== Caenorhabditis elegans F42H10.3 LIM and SH3 domain protein F42H10.3 ==

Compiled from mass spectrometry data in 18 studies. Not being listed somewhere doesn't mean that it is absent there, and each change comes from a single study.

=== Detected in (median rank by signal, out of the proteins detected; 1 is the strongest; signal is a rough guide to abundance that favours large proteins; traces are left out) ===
young adult	no. 2000 of 5400 (1 study)
whole organism	no. 2000 of 4100 (6 studies, 1600 to 3100)
whole body	no. 2400 of 5100 (5 studies, 2000 to 2700)
whole animal	no. 2700 of 5000 (3 studies, 2200 to 2800)

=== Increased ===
soluble fraction of lysate from non-synchronized hsp-17 deletion Caenorhabditis elegans heated at 37 °C; added Hsp17 vs no added chaperone: 1.6-fold (n=4)

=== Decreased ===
insoluble fraction of lysate from non-synchronized hsp-17 deletion Caenorhabditis elegans heated at 37 °C; added Sip1 vs no added chaperone: 2.4-fold (n=4)

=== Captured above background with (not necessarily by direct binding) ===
TurboID proximity-labelling pull-downs from adult Caenorhabditis elegans; TurboID::NPP-14 pull-down vs TurboID::PIE-1 3'UTR control: 7.3-fold (n=3)
streptavidin pull-downs from young adult Caenorhabditis elegans with transgenes expressed in body wall muscle; UNC-45-miniTurbo proximity labelling vs UNC-45-FLAG negative control: quantified only in UNC-45 miniTurbo (n=5)